**Gallus gallus CHM (Uncharacterized protein) [A0A8V0YYT2]**

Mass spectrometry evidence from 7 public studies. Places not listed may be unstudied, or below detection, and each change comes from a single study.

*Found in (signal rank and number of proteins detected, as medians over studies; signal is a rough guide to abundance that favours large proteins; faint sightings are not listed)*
- bursa of Fabricius (Gallus gallus with Reticuloendotheliosis virus): rank 1000 of 5600 (1 study)
- midbrain: rank 1600 of 5800 (1 study)
- chondrogenic micromass culture: rank 2000 of 5900 (1 study)
- brain: rank 2100 of 6300 (1 study)
- DT40 cells: rank 2200 of 5100 (2 studies, 2100 to 2300)
- liver: rank 3500 of 5300 (1 study)

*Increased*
- day 15 vs day 1 of chondrogenic culture, in chondrogenic micromass cultures from chicken embryonic limb bud chondroprogenitor cells: 2.1-fold (n=3)
- day 6 vs day 1 of chondrogenic culture, in chondrogenic micromass cultures from chicken embryonic limb bud chondroprogenitor cells: 1.7-fold (n=3)